LOC107956979 (Carbonic anhydrase), Gossypium hirsutum [A0A1U8P9R0]

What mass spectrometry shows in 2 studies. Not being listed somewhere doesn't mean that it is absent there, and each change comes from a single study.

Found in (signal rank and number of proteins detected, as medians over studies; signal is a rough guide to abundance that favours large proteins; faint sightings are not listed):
  mature pollen | no. 230 of 4400 (1 study)
  pollen | no. 310 of 810 (1 study)
  pollen, binucleate microspore stage | no. 820 of 4500 (1 study)
  anther | no. 1400 of 3100 (1 study)